# trxB (Thioredoxin reductase), Escherichia coli [P0A9P4]

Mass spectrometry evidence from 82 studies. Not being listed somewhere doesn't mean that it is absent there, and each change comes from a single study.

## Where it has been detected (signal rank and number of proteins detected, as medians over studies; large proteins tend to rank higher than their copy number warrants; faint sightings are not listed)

  cultured cells (Escherichia coli with Escherichia virus T7); #270 of 2700 (1 study)
  cultured cells; #330 of 1600 (69 studies, middle half 210 to 420)
  cultured cells (Escherichia coli with Eggerthella lenta); #300 of 1300 (1 study)
  cultured cells (Escherichia coli with Escherichia phage hildybeyeler); #440 of 2400 (1 study)
  cultured cells (Escherichia coli with Piromyces finnis); #380 of 1600 (1 study)
  biofilm; #680 of 2100 (2 studies, 490 to 880)
  adhered cells; #560 of 1000 (1 study)
  bdelloplasts (Escherichia coli with Bdellovibrio bacteriovorus); #460 of 670 (1 study)
  SNU-C5 cells (Homo sapiens with Escherichia coli); #5000 of 9100 (1 study)

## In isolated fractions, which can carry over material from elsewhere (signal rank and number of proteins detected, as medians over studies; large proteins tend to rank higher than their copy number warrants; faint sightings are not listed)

  culture medium (Escherichia phage lambda with Escherichia coli); #76 of 1500 (1 study)
  cultured cells, soluble fraction; #190 of 2100 (1 study)
  cultured cells, ribosomes; #69 of 260 (1 study)
  cultured cells, 20S particles; #290 of 1100 (1 study)
  cultured cells, insoluble fraction; #420 of 2000 (2 studies, 350 to 490)

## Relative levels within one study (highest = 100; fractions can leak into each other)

  fractions of cultured cells: Tris-soluble fraction 100

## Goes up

  Escherichia coli W3110 Δrha cells carrying a rhamnose-inducible expression vector, grown in LB | periplasmic hGH production (Hbp signal peptide) vs empty vector | 2-fold (n=3)
  uropathogenic Escherichia coli CFT073 cells grown in MOPS glucose minimal medium | aerobic vs anaerobic growth, wild type | 1.7-fold (n=3)
  Escherichia coli K-12 cells growing in LB | 90 min outgrowth vs stationary phase (0 min) | 2.5-fold (n=2)
  Escherichia coli K-12 MG1655 cultures | 5x rnpA49 amplification vs rnpA49 parent, both at 40 C | 1.3-fold (n=2)
  Escherichia coli BW25113 cells grown in Mueller Hinton broth, stationary phase | tolC ybjP double deletion vs wild type, stationary phase | 1.6-fold (n=3)
  human SNU-C5 colorectal cancer cells | EPEC-1 TirAA infection (2 h) vs uninfected | 17-fold (n=2)

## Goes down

  Escherichia coli K-12 DH5α cells grown in M9LB medium | early stationary phase vs exponential phase | 1.4-fold (n=3)
  Escherichia coli K-12 MG1655 cells grown in Gutnick minimal medium and nitrogen-starved for 24 h | sdsR deletion vs wild type | 1.6-fold (n=3)

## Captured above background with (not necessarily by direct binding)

  photoaffinity probe streptavidin pull-downs from Escherichia coli K-12 lysate | phosphohistidine analog probe pull-down vs methyl control probe pull-down | 2.1-fold (n=3)

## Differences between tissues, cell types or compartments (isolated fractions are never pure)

  Escherichia coli K-12 MG1655 cells grown in LB to early stationary phase | Tris/Triton X-100-soluble fraction vs Tris-soluble fraction | quantified only in Tris-soluble (n=3)
  Escherichia coli cultured cells | outer membrane vesicles vs parent whole bacteria | 9.2-fold lower (n=3)